PP_5333 (Lipoprotein) in Pseudomonas putida [Q88C50]

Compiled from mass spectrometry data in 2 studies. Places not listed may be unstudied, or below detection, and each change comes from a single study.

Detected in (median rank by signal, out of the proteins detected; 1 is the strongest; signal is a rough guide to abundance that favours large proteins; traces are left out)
• cultured cells | #2000 of 3200 (2 studies, 1800 to 2200)

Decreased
• 0.5 uM PQQ vs DMSO, start-phase culture [Pseudomonas putida KT2440 cells]: 1.6-fold (n=4)
• 50 uM PQQ vs DMSO, start-phase culture [Pseudomonas putida KT2440 cells]: 3.4-fold (n=4)